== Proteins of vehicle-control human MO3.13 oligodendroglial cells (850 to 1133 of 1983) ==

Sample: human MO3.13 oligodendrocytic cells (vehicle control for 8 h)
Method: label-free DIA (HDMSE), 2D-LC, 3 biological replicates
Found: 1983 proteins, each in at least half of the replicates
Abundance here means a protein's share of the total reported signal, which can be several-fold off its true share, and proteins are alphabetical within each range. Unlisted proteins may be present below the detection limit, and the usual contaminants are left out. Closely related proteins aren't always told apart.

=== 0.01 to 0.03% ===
symbol	description
AAMP	Angio-associated migratory cell protein
ABCE1	ATP-binding cassette sub-family E member 1
ABHD10	Palmitoyl-protein thioesterase ABHD10, mitochondrial
ACAA2	3-ketoacyl-CoA thiolase, mitochondrial
ACACA	Acetyl-CoA carboxylase 1
ACAT1	Acetyl-CoA acetyltransferase, mitochondrial
ACO1	Cytoplasmic aconitate hydratase
ACP1	Low molecular weight phosphotyrosine protein phosphatase
ACTL6A	Actin-like protein 6A
ADAR	Double-stranded RNA-specific adenosine deaminase
ADK	Adenosine kinase
AFG2A	ATPase family gene 2 protein homolog A
AKAP9	A-kinase anchor protein 9
APEX1	DNA repair nuclease/redox regulator APEX1
API5	Apoptosis inhibitor 5
ARF4	ADP-ribosylation factor 4
ARPC4	Actin-related protein 2/3 complex subunit 4
ATP1A1	Sodium/potassium-transporting ATPase subunit alpha-1
ATP2B1	Plasma membrane calcium-transporting ATPase 1
ATP5PO	ATP synthase peripheral stalk subunit OSCP, mitochondrial
ATXN10	Ataxin-10
BAG2	BAG family molecular chaperone regulator 2
BLMH	Bleomycin hydrolase
BOD1L1/BOD1/ADCY1/…	Biorientation of chromosomes in cell division protein 1-like 1
BOLA2	BolA-like protein 2
BRK1	Protein BRICK1
BZW1	eIF5-mimic protein 2
BZW2	eIF5-mimic protein 1
C11orf54	Ester hydrolase C11orf54
CALD1/ZNF726/ZNF737/…	Caldesmon
CASP3	Caspase-3
CBFB	Core-binding factor subunit beta
CBX1	Chromobox protein homolog 1
CCAR2	Cell cycle and apoptosis regulator protein 2
CCDC25	Coiled-coil domain-containing protein 25
CCDC6	Coiled-coil domain-containing protein 6
CCDC77	Coiled-coil domain-containing protein 77
CCT6B	T-complex protein 1 subunit zeta-2
CDC123	Translation initiation factor eIF2 assembly protein
CENPE	Centromere-associated protein E
CENPV	Centromere protein V
CEP250	Centrosome-associated protein CEP250
CEP89	Centrosomal protein of 89 kDa
CFAP74	Cilia- and flagella-associated protein 74
CHCHD3	MICOS complex subunit MIC19
CHD4	Chromodomain-helicase-DNA-binding protein 4
CHMP2A	Charged multivesicular body protein 2a
CLPP	ATP-dependent Clp protease proteolytic subunit, mitochondrial
CNN1	Calponin-1
CNN2	Calponin-2
COA7	Cytochrome c oxidase assembly factor 7
COL3A1	Collagen alpha-1(III) chain
COPB2	Coatomer subunit beta'
COPG2	Coatomer subunit gamma-2
COPS3	COP9 signalosome complex subunit 3
COPS4	COP9 signalosome complex subunit 4
CORO7	Coronin-7
CPNE3	Copine-3
CPSF2	Cleavage and polyadenylation specificity factor subunit 2
CROCC2	Ciliary rootlet coiled-coil protein 2
CRYZ	Quinone oxidoreductase
CSTF2	Cleavage stimulation factor subunit 2
CTBP1/CTBP2	C-terminal-binding protein 1
CUL3	Cullin-3
CYB5R3	NADH-cytochrome b5 reductase 3
CYCS	Cytochrome c
DBN1	Drebrin
DBNL	Drebrin-like protein
DDX39A	ATP-dependent RNA helicase DDX39A
DDX60	Probable ATP-dependent RNA helicase DDX60
DHX15	ATP-dependent RNA helicase DHX15
DNAJA2	DnaJ homolog subfamily A member 2
DNAJB11	DnaJ homolog subfamily B member 11
DNAJC8	DnaJ homolog subfamily C member 8
DNAJC9	DnaJ homolog subfamily C member 9
DNM3	Dynamin-3
DYNC1I2/DYNC1I1	Cytoplasmic dynein 1 intermediate chain 2
DYNLRB2/DYNLRB1	Dynein light chain roadblock-type 2
ECH1	Delta(3,5)-Delta(2,4)-dienoyl-CoA isomerase, mitochondrial
EHD1	EH domain-containing protein 1
EIF2S2	Eukaryotic translation initiation factor 2 subunit 2
EIF3D	Eukaryotic translation initiation factor 3 subunit D
EIF3E	Eukaryotic translation initiation factor 3 subunit E
ENO2	Gamma-enolase
ETFA	Electron transfer flavoprotein subunit alpha, mitochondrial
F8A1	40-kDa huntingtin-associated protein
FAM184A	Protein FAM184A
FAM98B	Protein FAM98B
FARSA	Phenylalanine--tRNA ligase alpha subunit
FARSB	Phenylalanine--tRNA ligase beta subunit
FKBP3	Peptidyl-prolyl cis-trans isomerase FKBP3
FN1	Fibronectin
FTSJ3	pre-rRNA 2'-O-ribose RNA methyltransferase FTSJ3
G3BP2	Ras GTPase-activating protein-binding protein 2
GART	Trifunctional purine biosynthetic protein adenosine-3
GATAD2A	Transcriptional repressor p66-alpha
GATM	Glycine amidinotransferase, mitochondrial
GIPC1	PDZ domain-containing protein GIPC1
GLRX	Glutaredoxin-1
GLUD1	Glutamate dehydrogenase 1, mitochondrial
GOLGA3	Golgin subfamily A member 3
GOLGA4	Golgin subfamily A member 4
GOLPH3	Golgi phosphoprotein 3
GOPC	Golgi-associated PDZ and coiled-coil motif-containing protein
GPX7	Glutathione peroxidase 7
GRWD1	Glutamate-rich WD repeat-containing protein 1
GTF2I	General transcription factor II-I
H1-3/H1-4/H1-2/…	Histone H1.3
H2BC19P/H2BC20P	Putative histone H2B type 2-D
HIBCH	3-hydroxyisobutyryl-CoA hydrolase, mitochondrial
HMGB2	High mobility group protein B2
HNRNPUL2	Heterogeneous nuclear ribonucleoprotein U-like protein 2
HSP90AA2P	Heat shock protein HSP 90-alpha A2
IDH1	Isocitrate dehydrogenase [NADP] cytoplasmic
IGF2BP3	Insulin-like growth factor 2 mRNA-binding protein 3
ILK	Scaffold protein ILK
ILKAP	Integrin-linked kinase-associated serine/threonine phosphatase 2C
ISG15	Ubiquitin-like protein ISG15
ISYNA1	Inositol-3-phosphate synthase 1
JPT2	Jupiter microtubule associated homolog 2
KDM1A	Lysine-specific histone demethylase 1A
KLHL41	Kelch-like protein 41
LAMP1	Lysosome-associated membrane glycoprotein 1
LARS1	Leucine--tRNA ligase, cytoplasmic
LIMA1	LIM domain and actin-binding protein 1
LONP1	Lon protease homolog, mitochondrial
LPP	Lipoma-preferred partner
LRRC47	Leucine-rich repeat-containing protein 47
LRRFIP2	Leucine-rich repeat flightless-interacting protein 2
LSM12	Protein LSM12
LSM2	U6 snRNA-associated Sm-like protein LSm2
LSM3	U6 snRNA-associated Sm-like protein LSm3
LYST	Lysosomal-trafficking regulator
MACROD1	ADP-ribose glycohydrolase MACROD1
MAN2B1	Lysosomal alpha-mannosidase
MANF	Mesencephalic astrocyte-derived neurotrophic factor
MAP3K11	Mitogen-activated protein kinase kinase kinase 11
MARCKSL1	MARCKS-related protein
MAT2A	S-adenosylmethionine synthase isoform type-2
MAT2B	Methionine adenosyltransferase 2 subunit beta
MCTS1	Malignant T-cell-amplified sequence 1
MIB2	E3 ubiquitin-protein ligase MIB2
MRE11	Double-strand break repair protein MRE11
MRPL53	Large ribosomal subunit protein mL53
MT2A	Metallothionein-2
MYDGF	Myeloid-derived growth factor
NAT10	RNA cytidine acetyltransferase
NCAPD2	Condensin complex subunit 1
NDRG3	Protein NDRG3
NDUFA13	NADH dehydrogenase [ubiquinone] 1 alpha subcomplex subunit 13
NDUFS1	NADH-ubiquinone oxidoreductase 75 kDa subunit, mitochondrial
NEDD8	Ubiquitin-like protein NEDD8
NUBP2	Cytosolic Fe-S cluster assembly factor NUBP2
NUCB2	Nucleobindin-2
NUP50	Nuclear pore complex protein Nup50
NUP93	Nuclear pore complex protein Nup93
NUP98	Nuclear pore complex protein Nup98-Nup96
P3H1	Prolyl 3-hydroxylase 1
P3H2	Prolyl 3-hydroxylase 2
PAPSS1	Bifunctional 3'-phosphoadenosine 5'-phosphosulfate synthase 1
PDHB	Pyruvate dehydrogenase E1 component subunit beta, mitochondrial
PDXK	Pyridoxal kinase
PFDN1	Prefoldin subunit 1
PFDN5	Prefoldin subunit 5
PGM1	Phosphoglucomutase-1
PIGT	GPI-anchor transamidase component PIGT
PITPNB	Phosphatidylinositol transfer protein beta isoform
PMPCB	Mitochondrial-processing peptidase subunit beta
POFUT2	GDP-fucose protein O-fucosyltransferase 2
POLR2C	DNA-directed RNA polymerase II subunit RPB3
PPIL1	Peptidyl-prolyl cis-trans isomerase-like 1
PPM1G	Protein phosphatase 1G
PPP1CC	Serine/threonine-protein phosphatase PP1-gamma catalytic subunit
PPP2CB/PPP2CA	Serine/threonine-protein phosphatase 2A catalytic subunit beta isoform
PRKAR2A/PRKAR2B	cAMP-dependent protein kinase type II-alpha regulatory subunit
PRMT5	Protein arginine N-methyltransferase 5
PRPF18	Pre-mRNA-splicing factor 18
PRPF4	U4/U6 small nuclear ribonucleoprotein Prp4
PRXL2A	Peroxiredoxin-like 2A
PSG2	Pregnancy-specific beta-1-glycoprotein 2
PSMA3	Proteasome subunit alpha type-3
PSMB7	Proteasome subunit beta type-7
PSMD13	26S proteasome non-ATPase regulatory subunit 13
PSMD4	26S proteasome non-ATPase regulatory subunit 4
PSMD5	26S proteasome non-ATPase regulatory subunit 5
PSME1	Proteasome activator complex subunit 1
PSME2	Proteasome activator complex subunit 2
PYGL	Glycogen phosphorylase, liver form
PYGM	Glycogen phosphorylase, muscle form
RAB14	Ras-related protein Rab-14
RABGAP1/RABGAP1L	Rab GTPase-activating protein 1
RAD23B	UV excision repair protein RAD23 homolog B
RAE1	mRNA export factor RAE1
RALY	RNA-binding protein Raly
RAP1BL/RAP1B/RAP1A	Ras-related protein Rap-1b-like protein
RBM14	RNA-binding protein 14
RCHY1	RING finger and CHY zinc finger domain-containing protein 1
RMDN3	Regulator of microtubule dynamics protein 3
RNF20	E3 ubiquitin-protein ligase BRE1A
RPA3	Replication protein A 14 kDa subunit
RPL35A	Large ribosomal subunit protein eL33
RPL3L	Ribosomal protein uL3-like
RPS15A	Small ribosomal subunit protein uS8
RPS16	Small ribosomal subunit protein uS9
RRBP1	Ribosome-binding protein 1
RRM1	Ribonucleoside-diphosphate reductase large subunit
RRP1B	Ribosomal RNA processing protein 1 homolog B
S100A13	Protein S100-A13
SAE1	SUMO-activating enzyme subunit 1
SAP18	Histone deacetylase complex subunit SAP18
SARS1	Serine--tRNA ligase, cytoplasmic
SDCBP	Syntenin-1
SEC31A	Protein transport protein Sec31A
SEPTIN8	Septin-8
SF1	Splicing factor 1
SF3A2	Splicing factor 3A subunit 2
SF3B1	Splicing factor 3B subunit 1
SF3B6	Splicing factor 3B subunit 6
SFXN1	Sideroflexin-1
SFXN3	Sideroflexin-3
SGTA	Small glutamine-rich tetratricopeptide repeat-containing protein alpha
SH3GL1	Endophilin-A2
SLC25A24	Mitochondrial adenyl nucleotide antiporter SLC25A24
SLC3A2	Amino acid transporter heavy chain SLC3A2
SLIRP	SRA stem-loop-interacting RNA-binding protein, mitochondrial
SMARCA5	SWI/SNF-related matrix-associated actin-dependent regulator of chromatin subfamily A member 5
SMARCAD1	SWI/SNF-related matrix-associated actin-dependent regulator of chromatin subfamily A containing DEAD/H box 1
SMARCE1	SWI/SNF-related matrix-associated actin-dependent regulator of chromatin subfamily E member 1
SMC4	Structural maintenance of chromosomes protein 4
SMC6	Structural maintenance of chromosomes protein 6
SMS	Spermine synthase
SNRNP70	U1 small nuclear ribonucleoprotein 70 kDa
SNRPF	Small nuclear ribonucleoprotein F
SNX12	Sorting nexin-12
SNX5	Sorting nexin-5
SON	Protein SON
SPAG9	C-Jun-amino-terminal kinase-interacting protein 4
SPTB	Spectrin beta chain, erythrocytic
SRP68	Signal recognition particle subunit SRP68
SRRM1	Serine/arginine repetitive matrix protein 1
SRSF10	Serine/arginine-rich splicing factor 10
SSR1	Translocon-associated protein subunit alpha
SSRP1	FACT complex subunit SSRP1
ST13P4	Putative protein FAM10A4
STMN2	Stathmin-2
STRBP	Spermatid perinuclear RNA-binding protein
SUCLA2	Succinate--CoA ligase [ADP-forming] subunit beta, mitochondrial
SUGT1	Protein SGT1 homolog
SUPT5H	Transcription elongation factor SPT5
TAF15	TATA-binding protein-associated factor 2N
TASOR2	Protein TASOR 2
TBCA	Tubulin-specific chaperone A
THOC6	THO complex subunit 6
THUMPD1	THUMP domain-containing protein 1
TMED10	Transmembrane emp24 domain-containing protein 10
TMED9/TMED4	Transmembrane emp24 domain-containing protein 9
TRAP1	Heat shock protein 75 kDa, mitochondrial
TRIM16	Tripartite motif-containing protein 16
TRIO	Triple functional domain protein
TWF2/TWF1	Twinfilin-2
TXNDC17	Thioredoxin domain-containing protein 17
TYMS	Thymidylate synthase
UBA2	SUMO-activating enzyme subunit 2
UBE2D3/UBE2D2	Ubiquitin-conjugating enzyme E2 D3
UBE2K	Ubiquitin-conjugating enzyme E2 K
UBE2M	NEDD8-conjugating enzyme Ubc12
UBXN7	UBX domain-containing protein 7
UCHL3	Ubiquitin carboxyl-terminal hydrolase isozyme L3
UCHL5	Ubiquitin carboxyl-terminal hydrolase isozyme L5
UGGT1	UDP-glucose:glycoprotein glucosyltransferase 1
USP14	Ubiquitin carboxyl-terminal hydrolase 14
USP7	Ubiquitin carboxyl-terminal hydrolase 7
VASP	Vasodilator-stimulated phosphoprotein
VBP1	Prefoldin subunit 3
VDAC3	Non-selective voltage-gated ion channel VDAC3
VPS35	Vacuolar protein sorting-associated protein 35
WDR5	WD repeat-containing protein 5
XIAP	E3 ubiquitin-protein ligase XIAP
XPO1	Exportin-1
YBX3	Y-box-binding protein 3
ZC3H15	Zinc finger CCCH domain-containing protein 15
ZC3HAV1	Zinc finger CCCH-type antiviral protein 1
ZCCHC8	Zinc finger CCHC domain-containing protein 8
ZW10	Centromere/kinetochore protein zw10 homolog